== ACSS2 (propionate--CoA ligase), Felis catus ==

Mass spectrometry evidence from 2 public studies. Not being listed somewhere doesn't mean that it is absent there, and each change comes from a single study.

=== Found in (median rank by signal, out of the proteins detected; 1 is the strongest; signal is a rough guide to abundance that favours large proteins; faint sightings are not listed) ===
oocytes | no. 1300 of 3200 (1 study)
connective tissue | no. 1000 of 1800 (1 study)
skeletal muscle | no. 1100 of 2100 (1 study)